## PS 44:11

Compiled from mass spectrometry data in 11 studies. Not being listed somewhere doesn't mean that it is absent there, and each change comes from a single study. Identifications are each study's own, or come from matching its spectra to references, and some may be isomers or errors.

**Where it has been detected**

  skeletal muscle (Mus musculus) — 3 studies
  retina (Mus musculus) — 3 studies
  sciatic nerve (Mus musculus) — 3 studies
  brain (Mus musculus) — 2 studies
  kidney (Mus musculus) — 2 studies
  BT-549 cells (Homo sapiens) — 1 study
  adrenal gland (Mus musculus) — 1 study
  brown adipose tissue (Mus musculus) — 1 study
  ear skin (Mus musculus) — 1 study
  eye (Mus musculus) — 1 study
  blood plasma (Mus musculus) — 1 study
  dorsal root ganglion (Mus musculus) — 1 study
  epididymal adipose tissue (Mus musculus) — 1 study
  spinal cord (Mus musculus) — 1 study

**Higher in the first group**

  Fads2 knockout vs wild type — brain of 8-10 week old male C57BL/6J mice — 3.4-fold (n=3)
  Fads2 knockout vs wild type — brown adipose tissue of 8-10 week old male C57BL/6J mice — 2.2-fold (n=3)